Title: CDK5RAP3 (CDK5 regulatory subunit associated protein 3), Chlorocebus sabaeus [A0A0D9S3P3]

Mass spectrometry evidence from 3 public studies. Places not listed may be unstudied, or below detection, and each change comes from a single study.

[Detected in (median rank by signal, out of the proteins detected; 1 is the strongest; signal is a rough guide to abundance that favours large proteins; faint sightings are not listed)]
• Vero E6 cells (Chlorocebus sabaeus with Severe acute respiratory syndrome coronavirus 2)	no. 2600 of 5200 (2 studies, 2400 to 2900)
• COS-7 cells	no. 3400 of 7900 (1 study)
• Vero E6 cells	no. 3200 of 6100 (1 study)